## EHBP1 (EH domain-binding protein 1) in Homo sapiens [Q8NDI1] (entries 1 to 298 of 596)

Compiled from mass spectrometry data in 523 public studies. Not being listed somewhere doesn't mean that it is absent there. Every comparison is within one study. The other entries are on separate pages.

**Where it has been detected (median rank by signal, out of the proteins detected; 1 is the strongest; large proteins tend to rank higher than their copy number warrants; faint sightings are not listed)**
  cultured breast cell line: rank 450 of 6900 (1 study)
  A549 cells (Homo sapiens with Simian adenovirus Y25 with Severe acute respiratory syndrome coronavirus 2): rank 430 of 6400 (1 study)
  K029A cells: rank 530 of 6600 (1 study)
  LM2 cells: rank 590 of 7400 (1 study)
  HFFF2 cells: rank 580 of 6700 (1 study)
  fibroblasts (Homo sapiens with Murine respirovirus): rank 620 of 7300 (1 study)
  mesangial cells: rank 620 of 6800 (1 study)
  foreskin fibroblasts: rank 670 of 7200 (1 study)
  A549-hACE2 cells: rank 670 of 6700 (1 study)
  A549-hACE2 cells (Homo sapiens with Severe acute respiratory syndrome coronavirus 2): rank 690 of 6700 (1 study)
  urothelial cells (Homo sapiens with BK polyomavirus): rank 800 of 7500 (1 study)
  urothelial cells: rank 800 of 7500 (1 study)
  HFFF-TERT fibroblasts (Homo sapiens with Human betaherpesvirus 5): rank 820 of 7000 (2 studies, 810 to 840)
  soleus muscle: rank 840 of 5800 (1 study)
  A-498 cells: rank 980 of 7400 (1 study)
  HCCLM3 cells: rank 920 of 5800 (1 study)
  bone marrow mesenchymal stem cells: rank 1000 of 7100 (1 study)
  renal proximal tubular epithelial cells: rank 1100 of 7500 (1 study)
  renal proximal tubular epithelial cells (Homo sapiens with BK polyomavirus): rank 1100 of 7500 (1 study)
  ARPE-19 cells: rank 1200 of 8300 (1 study)
  proximal tubular epithelial cells: rank 1100 of 6400 (1 study)
  temporal cortex: rank 1000 of 5300 (1 study)
  iPSC-derived retinal pigment epithelium: rank 1200 of 7600 (1 study)
  1BR3-hTERT cells: rank 1200 of 7400 (1 study)
  giant cell tumor of bone cells: rank 1200 of 7000 (1 study)
  HFFF-TERT fibroblasts: rank 1200 of 6900 (2 studies, 750 to 1600)
  HFFF-TERT fibroblasts (Homo sapiens with Vaccinia virus): rank 1200 of 6900 (2 studies, 800 to 1600)
  mesenchymal stem cells: rank 1200 of 6900 (2 studies, 1100 to 1400)
  iPSC-derived cortical neurons: rank 1000 of 4600 (1 study)
  1321N1 cells: rank 1600 of 11000 (1 study)
  HFFF2 cells (Homo sapiens with Human betaherpesvirus 5): rank 1300 of 6800 (1 study)
  iPSC-derived neuronal cells: rank 1300 of 7600 (1 study)
  osteosarcoma cells: rank 1300 of 7100 (1 study)
  testis: rank 1200 of 5700 (1 study)
  osteoblasts: rank 1300 of 7100 (1 study)
  SNU-423 cells: rank 1300 of 6600 (1 study)
  HaCaT cells (Homo sapiens with Human alphaherpesvirus 1): rank 1300 of 5800 (1 study)
  enteroids: rank 1300 of 6300 (1 study)
  HFFF-TERT fibroblasts (Homo sapiens with human cytomegalovirus): rank 1300 of 5800 (1 study)
  RC-K8 cells: rank 1600 of 7800 (1 study)
  kidney tubular epithelial cells: rank 1700 of 9200 (1 study)
  NALM-6 cells: rank 1600 of 8100 (1 study)
  ovarian clear cell carcinoma cells: rank 1400 of 6100 (1 study)
  fibroblasts: rank 1500 of 7300 (3 studies, 660 to 3600)
  MIA PaCa-2 cells: rank 1500 of 6800 (5 studies, 690 to 3600)
  embryonic stem cells: rank 1800 of 9300 (2 studies, 1400 to 2100)
  iPSC-derived neural cells: rank 1700 of 8300 (1 study)
  luminal progenitor cells: rank 1500 of 5800 (1 study)
  NCI-H1568 cells: rank 1600 of 7200 (1 study)
  blood platelets: rank 1300 of 4100 (1 study)
  AsPC-1 cells: rank 1500 of 5300 (2 studies, 1200 to 1700)
  SCC13 cells: rank 1300 of 4400 (1 study)
  synovial fibroblasts: rank 1600 of 6000 (1 study)
  KBM-7 cells: rank 1800 of 7500 (1 study)
  anterior lens capsule: rank 1600 of 5500 (1 study)
  prefrontal cortex: rank 2000 of 8500 (1 study)
  LPS141 cells: rank 1800 of 6600 (1 study)
  CA1 region of hippocampus: rank 1600 of 5300 (1 study)
  TIG-3 cells: rank 1800 of 6700 (1 study)
  A549 cells (Homo sapiens with Severe acute respiratory syndrome coronavirus 2): rank 1700 of 6000 (2 studies, 1200 to 2200)
  THP-1 macrophages (Homo sapiens with Vaccinia virus): rank 1900 of 7200 (1 study)
  tumor: rank 1800 of 6200 (1 study)
  MD55A3 cells: rank 2000 of 7700 (1 study)
  MRC-5 cells (Homo sapiens with Simian adenovirus Y25 with Severe acute respiratory syndrome coronavirus 2): rank 1800 of 5900 (1 study)
  trophoblast stem cells: rank 1600 of 4400 (1 study)
  iPSC-derived astrocytes (Homo sapiens with JC polyomavirus): rank 2100 of 7600 (1 study)
  MRC-5 cells: rank 1800 of 5900 (1 study)
  PANC-1 and stellate cell co-culture: rank 1100 of 2200 (1 study)
  SK-MEL-28 cells: rank 2500 of 11000 (1 study)
  midbrain organoids: rank 1900 of 6300 (1 study)
  fibroblasts (Homo sapiens with human cytomegalovirus): rank 2000 of 6600 (1 study)
  A549 cells: rank 2000 of 6400 (25 studies, middle half 1200 to 2900)
  BT-20 cells: rank 2200 of 8100 (1 study)
  Hep3B2.1-7 cells: rank 2000 of 6600 (1 study)
  A549-ACE2 cells (Homo sapiens with Severe acute respiratory syndrome coronavirus 2): rank 1900 of 6000 (2 studies, 470 to 3400)
  SW1990 cells: rank 2100 of 7000 (1 study)
  A549-ACE2 cells: rank 2000 of 6000 (2 studies, 490 to 3400)
  SGBS preadipocytes: rank 1300 of 2600 (1 study)
  Hs 578T cells: rank 1900 of 5600 (2 studies, 1500 to 2400)
  Huh7 cells (Homo sapiens with Severe acute respiratory syndrome coronavirus 2): rank 2000 of 5900 (2 studies, 1500 to 2500)
  HEK293 Flp-In cells: rank 2400 of 8400 (1 study)
  intestinal epithelial cell monolayers: rank 1900 of 5500 (1 study)
  SK-MEL-147 cells: rank 2300 of 8000 (1 study)
  A549 cells (Homo sapiens with Influenza A virus): rank 2200 of 7100 (4 studies, 1600 to 3100)
  pancreatic neuroendocrine neoplasm: rank 2200 of 7000 (1 study)
  THP-1 macrophages: rank 2100 of 6300 (2 studies, 1900 to 2300)
  MDA-MB-231-LM2 cells: rank 2000 of 5600 (1 study)
  dental pulp stem cells: rank 1800 of 4400 (1 study)
  CHME3 cells: rank 1600 of 3800 (1 study)
  VL-17A cells: rank 2100 of 6100 (1 study)
  cancer cell lines: rank 2200 of 6900 (2 studies, 2000 to 2500)
  KCNR cells: rank 2500 of 8700 (1 study)
  NB1 cells: rank 2500 of 8300 (2 studies, 860 to 4200)
  dermal fibroblasts: rank 2100 of 5700 (8 studies, middle half 1900 to 2400)
  HepG2 cells: rank 2300 of 6400 (18 studies, middle half 1600 to 2700)
  skin fibroblasts: rank 1900 of 4300 (6 studies, 1000 to 2800)
  MO3.13 cells: rank 1300 of 2000 (1 study)
  22Rv1 cells: rank 2400 of 6700 (3 studies, 1400 to 2500)
  Huh7 cells: rank 2600 of 7900 (6 studies, 2400 to 4000)
  SNU-C5 cells: rank 2600 of 8000 (1 study)
  MAST109 cells: rank 2800 of 8700 (1 study)
  SNU-C5 cells (Homo sapiens with Escherichia coli): rank 2800 of 9100 (1 study)
  HFF-1 cells: rank 2500 of 7200 (2 studies)
  metastatic pancreatic ductal adenocarcinoma tumor: rank 2500 of 7000 (1 study)
  143B cells: rank 2000 of 4500 (1 study)
  hippocampus: rank 2100 of 4700 (2 studies, 1900 to 2200)
  induced neurons: rank 2600 of 7600 (3 studies, 2200 to 4500)
  KM12L4a cells: rank 2300 of 5600 (1 study)
  HPAF-II cells: rank 2100 of 4900 (1 study)
  cortical organoids: rank 2100 of 4900 (3 studies, 1400 to 2600)
  OVCAR-8 cells: rank 2400 of 6300 (2 studies, 2400 to 2500)
  Mast97 cells: rank 2900 of 8700 (1 study)
  Huh-7 Lunet cells: rank 1600 of 2700 (1 study)
  Huh7 cells (Homo sapiens with MERS coronavirus): rank 2500 of 6900 (1 study)
  subcutaneous adipose tissue: rank 2200 of 4800 (2 studies, 2100 to 2300)
  KM12 cells: rank 2100 of 4300 (1 study)
  HepAD38 cells: rank 2100 of 4400 (1 study)
  D283 Med cells: rank 3100 of 9600 (1 study)
  retinal pigment epithelium: rank 2700 of 7100 (1 study)
  A549 cells (Homo sapiens with Influenza B virus): rank 2400 of 5300 (1 study)
  hepatocytes: rank 2200 of 4800 (4 studies, 1200 to 3100)
  primary hepatocytes: rank 2400 of 5400 (2 studies, 1700 to 3000)
  Tig120 fibroblasts: rank 1900 of 3500 (1 study)
  BxPC-3 cells: rank 1900 of 3400 (2 studies)
  BLM cells: rank 2900 of 7700 (1 study)
  melanoma cells: rank 2800 of 7400 (1 study)
  bone marrow mesenchymal stromal cells: rank 2300 of 4800 (2 studies, 2100 to 2500)
  BJ-5ta cells: rank 2600 of 6400 (1 study)
  Calu-3 cells (Homo sapiens with Severe acute respiratory syndrome coronavirus 2): rank 2800 of 7400 (4 studies, 1000 to 3800)
  meibomian gland carcinoma cells: rank 2000 of 3800 (1 study)
  bronchial epithelial cells (Homo sapiens with Severe acute respiratory syndrome-related coronavirus): rank 2500 of 5400 (1 study)
  skeletal muscle: rank 2400 of 5100 (1 study)
  SaOS-2 cells: rank 2500 of 5400 (2 studies, 2100 to 2800)
  cancer-associated fibroblasts: rank 2800 of 6700 (2 studies, 2400 to 3100)
  NCI-H929 cells: rank 3100 of 8500 (1 study)
  embryoid bodies: rank 2900 of 7200 (1 study)
  keratinocytes: rank 2100 of 3900 (4 studies, 1700 to 3000)
  bronchial epithelial cells: rank 2500 of 5500 (1 study)
  KM12SM cells: rank 2800 of 6700 (1 study)
  BJ fibroblasts: rank 1700 of 2500 (1 study)
  liver spheroids: rank 2700 of 5900 (1 study)
  coronary artery smooth muscle cells: rank 2100 of 3800 (1 study)
  AC16 cells (Homo sapiens with Severe acute respiratory syndrome coronavirus 2): rank 2300 of 4400 (1 study)
  bronchial epithelial cells (Homo sapiens with Severe acute respiratory syndrome coronavirus 2): rank 2500 of 5400 (1 study)
  Kasumi-1 cells: rank 2300 of 4200 (1 study)
  Huh7 cells (Homo sapiens with SARS coronavirus): rank 2800 of 6500 (1 study)
  EGI-1 cells: rank 2700 of 5800 (1 study)
  cerebral organoids: rank 3100 of 7500 (3 studies, 2400 to 3700)
  T24 cells: rank 3100 of 7700 (2 studies, 2100 to 4100)
  jejunal enteroids: rank 2900 of 6700 (1 study)
  VCaP cells: rank 3000 of 7100 (1 study)
  U251 cells: rank 2400 of 4500 (2 studies, 2300 to 2400)
  T2 cells: rank 2400 of 4700 (1 study)
  AML cells: rank 2900 of 6600 (1 study)
  COR-L24 cells: rank 3300 of 8500 (1 study)
  HaCaT cells: rank 3300 of 8400 (3 studies, 1300 to 4500)
  MDA-MB-231 cells: rank 2800 of 6000 (16 studies, middle half 1900 to 3300)
  Caco-2 cells: rank 2800 of 6000 (4 studies, 1500 to 4100)
  BT-549 cells: rank 3100 of 7200 (2 studies, 2500 to 3600)
  low-grade serous ovarian carcinoma cell lines: rank 2700 of 5500 (1 study)
  RCC4 cells: rank 2900 of 6300 (1 study)
  fibroblasts (Homo sapiens with Human betaherpesvirus 5): rank 3000 of 6900 (1 study)
  A375 cells: rank 2900 of 6500 (8 studies, middle half 2600 to 3500)
  LX-2 cells: rank 3100 of 7300 (2 studies, 2700 to 3500)
  SK-MEL-239 cells: rank 2500 of 4700 (1 study)
  SW620 cells: rank 3000 of 6800 (3 studies, 2300 to 4300)
  JJN-3 cells: rank 3400 of 8400 (1 study)
  glioma stem cells: rank 3400 of 8500 (2 studies, 3400 to 3500)
  SCaBER cells: rank 2700 of 5400 (1 study)
  T-ALL cells: rank 3200 of 7500 (1 study)
  A673 cells: rank 3000 of 6300 (1 study)
  GSC456 glioblastoma stem cells: rank 3100 of 7000 (1 study)
  NCI-H292 cells: rank 2900 of 6000 (1 study)
  HCT116 cells: rank 3200 of 7400 (11 studies, middle half 3000 to 4400)
  white matter: rank 3100 of 6900 (1 study)
  colorectal cancer organoids: rank 2600 of 4600 (2 studies, 1600 to 3600)
  SCC61 cells: rank 2200 of 3300 (1 study)
  liver: rank 2700 of 5100 (9 studies, middle half 2300 to 3200)
  cerebral cortex: rank 3000 of 6200 (2 studies, 1700 to 4300)
  Calu-3 cells: rank 3300 of 7400 (2 studies, 2800 to 3800)
  HT-1080 cells: rank 3600 of 8500 (2 studies, 3300 to 3800)
  HGEK-16 gingival keratinocytes (Homo sapiens with Aggregatibacter actinomycetemcomitans): rank 2200 of 3300 (1 study)
  RKO cells: rank 3300 of 7100 (2 studies, 2700 to 3900)
  KM12C cells: rank 3200 of 6800 (1 study)
  A431 cells: rank 3500 of 7900 (1 study)
  SQ20B cells: rank 2200 of 3200 (1 study)
  pancreatic cancer cell lines: rank 2300 of 3500 (1 study)
  A549 cells (Homo sapiens with Human adenovirus C serotype 5): rank 2900 of 5600 (1 study)
  PANC-1 cells: rank 3200 of 6600 (5 studies, 1500 to 5500)
  peripheral blood mononuclear cells: rank 3100 of 6300 (1 study)
  valve interstitial cells: rank 3400 of 7600 (1 study)
  NCI-H1975 cells: rank 3500 of 7900 (1 study)
  DLD-1 cells: rank 3700 of 8900 (3 studies, 2600 to 5200)
  glioblastoma cells: rank 3700 of 8700 (2 studies, 3500 to 3900)
  LS180 cells: rank 4200 of 11000 (1 study)
  OCI-Ly1 cells: rank 3600 of 7900 (1 study)
  MCF10A cells: rank 3400 of 7300 (4 studies, 1800 to 4100)
  N/TERT keratinocytes: rank 2800 of 4700 (1 study)
  293T cells: rank 3500 of 7600 (1 study)
  QH cells: rank 2400 of 3500 (1 study)
  U2OS cells: rank 3500 of 7400 (9 studies, middle half 2500 to 4200)
  Flp-In 293 cells: rank 3600 of 7700 (1 study)
  cultured adipocytes: rank 3100 of 6000 (1 study)
  SUM159PT cells: rank 3200 of 6000 (4 studies, 2200 to 3300)
  ERα-CALUX cells: rank 2800 of 4700 (1 study)
  293T cells (Homo sapiens with Severe acute respiratory syndrome coronavirus 2): rank 3600 of 7600 (1 study)
  BeWo b30 cells: rank 2600 of 4000 (1 study)
  induced pluripotent stem cells: rank 3600 of 7800 (8 studies, middle half 2700 to 4200)
  organotypic epidermis: rank 3400 of 6700 (1 study)
  SK-BR-3 cells: rank 3100 of 5700 (2 studies, 2700 to 3500)
  MDA-MB-468 cells: rank 3300 of 6200 (4 studies, 2300 to 4500)
  K562 cells: rank 3600 of 7400 (8 studies, middle half 3200 to 4600)
  DKFZ-BT40 cells: rank 3200 of 5600 (1 study)
  WM239A cells: rank 3600 of 7200 (1 study)
  temporal artery: rank 2700 of 4200 (1 study)
  MCF7 cells: rank 3400 of 6500 (12 studies, middle half 2600 to 4400)
  U937 cells: rank 3500 of 6800 (2 studies, 2600 to 4400)
  HAP1 cells: rank 3600 of 7200 (6 studies, 2200 to 5200)
  cerebellum: rank 2600 of 3700 (1 study)
  dermal microvascular endothelial cells: rank 3500 of 6700 (2 studies)
  TT cells: rank 3800 of 8100 (1 study)
  OECM-1 cells: rank 3500 of 6700 (1 study)
  Ishikawa cells: rank 3500 of 6800 (1 study)
  synovial membrane: rank 3600 of 7000 (1 study)
  hepatic stellate cells: rank 3400 of 6400 (1 study)
  SK-OV-3 cells: rank 2800 of 4400 (2 studies, 2400 to 3300)
  hTERT RPE-1 cells: rank 3800 of 7800 (2 studies, 3200 to 4300)
  cultured cancer cells: rank 3900 of 8300 (1 study)
  pancreatic cancer cells: rank 3600 of 7000 (2 studies, 3100 to 4200)
  medulloblastoma: rank 3800 of 7700 (2 studies, 3300 to 4300)
  T47D cells: rank 3400 of 6200 (2 studies, 3100 to 3800)
  SK-N-BE(2) cells (Homo sapiens with Human alphaherpesvirus 3): rank 3300 of 5600 (1 study)
  SH-SY5Y cells: rank 3800 of 7500 (11 studies, middle half 2700 to 4100)
  A2780 cells: rank 3800 of 7600 (2 studies, 3200 to 4400)
  iPSC-derived dopaminergic neurons: rank 4100 of 8800 (1 study)
  placenta barrier model: rank 3700 of 7000 (1 study)
  MEL202 R625G-DEG cells: rank 3900 of 7900 (1 study)
  lymphoma cell lines: rank 4200 of 9100 (1 study)
  entorhinal cortex: rank 3100 of 4800 (1 study)
  pancreatic tumor: rank 4100 of 8200 (2 studies, 4000 to 4100)
  HEK293 cells: rank 3800 of 7100 (20 studies, middle half 3200 to 4300)
  HMC3 cells: rank 4000 of 8100 (2 studies, 2800 to 5300)
  CD34+ hematopoietic stem/progenitor cells: rank 3700 of 7000 (1 study)
  high-grade glioma: rank 3000 of 4600 (1 study)
  HEK293T cells: rank 3900 of 7300 (16 studies, middle half 3200 to 4400)
  SKOV3-IP1 cells: rank 3600 of 6300 (1 study)
  MelJuSo cells: rank 3700 of 6700 (1 study)
  A549-ACE2 cells (Homo sapiens with Severe acute respiratory syndrome-related coronavirus): rank 3400 of 5700 (1 study)
  NCI-H2030 cells: rank 3400 of 5600 (2 studies, 3300 to 3500)
  N/TERT-1 keratinocytes: rank 3800 of 6900 (1 study)
  NCI-H660 cells: rank 4500 of 9500 (1 study)
  THP-1 cells: rank 3700 of 6400 (3 studies, 1300 to 4000)
  Caco-2 cells (Homo sapiens with Severe acute respiratory syndrome coronavirus 2): rank 3700 of 6300 (2 studies, 3200 to 4100)
  LNCaP cells: rank 4100 of 7700 (2 studies, 4000 to 4100)
  transplanted colon organoids: rank 3800 of 6700 (1 study)
  Merkel cell carcinoma xenograft tumor (Homo sapiens with Mus musculus): rank 4800 of 11000 (1 study)
  MOLT-4 cells: rank 3500 of 5600 (2 studies, 3000 to 4000)
  HUVEC-CS cells: rank 3600 of 5900 (1 study)
  HT-29 cells: rank 4500 of 9100 (3 studies, 2500 to 4700)
  iPSC-derived neurons: rank 4100 of 7500 (4 studies, 3300 to 4700)
  iPSC-derived astrocytes: rank 3900 of 6800 (4 studies, 3200 to 4100)
  BT40 cells: rank 3200 of 4600 (1 study)
  pericytes (Homo sapiens with Severe acute respiratory syndrome coronavirus 2): rank 3800 of 6500 (1 study)
  SW480 cells: rank 4200 of 7900 (5 studies, 3200 to 5700)
  esophagus: rank 3700 of 6000 (1 study)
  gastric cancer cell lines: rank 4100 of 7500 (1 study)
  PC-3 cells: rank 4100 of 7500 (5 studies, 2900 to 4400)
  HPNE cells: rank 3300 of 4900 (1 study)
  jejunal enterocytes: rank 3700 of 6200 (1 study)
  medulloblastoma tumor: rank 4400 of 8300 (1 study)
  Ewing sarcoma xenograft tumors (Homo sapiens with Mus musculus): rank 3600 of 5600 (1 study)
  peripheral blood leukemia cells: rank 3700 of 5700 (2 studies, 3500 to 3900)
  neurons: rank 3700 of 5800 (1 study)
  MCF7 and T47D cells: rank 4200 of 7400 (1 study)
  OPM-2 cells: rank 4400 of 8100 (1 study)
  PSN1 cells: rank 4700 of 8900 (1 study)
  OE33 cells: rank 3700 of 5500 (1 study)
  cholangiocytes: rank 4300 of 7500 (1 study)
  double-positive cells: rank 3800 of 5800 (1 study)
  DKFZ-BT66 cells: rank 3800 of 5700 (1 study)
  colon cancer cells: rank 3900 of 6100 (1 study)
  GAMG cells: rank 4100 of 6600 (1 study)
  LM3 cells: rank 3700 of 5300 (1 study)
  pericytes (Homo sapiens with Human immunodeficiency virus 1 with Severe acute respiratory syndrome coronavirus 2): rank 4100 of 6500 (1 study)
  hippocampal graft (Homo sapiens with Mus musculus): rank 4400 of 7600 (1 study)
  MV4-11 cells: rank 4600 of 8100 (2 studies, 4500 to 4600)
  U-87 MG cells: rank 4500 of 7900 (2 studies, 4000 to 5100)
  Jurkat cells: rank 4600 of 8100 (4 studies, 1700 to 5600)
  OCI-AML3 cells: rank 4000 of 6000 (1 study)
  pancreas: rank 4100 of 6400 (1 study)
  breast: rank 4400 of 7300 (1 study)
  LS1034 cells: rank 4500 of 7900 (1 study)
  Ewing sarcoma cells: rank 4400 of 7300 (1 study)
  prostate cancer cells: rank 4700 of 8400 (2 studies, 3500 to 5900)
  SW1463 cells: rank 4800 of 8600 (1 study)
  SK-N-BE(2) cells: rank 4200 of 6600 (2 studies, 3100 to 5300)
  SU.86.86 cells: rank 4600 of 7900 (1 study)
  MM.1S cells: rank 4600 of 7600 (2 studies, 4300 to 4800)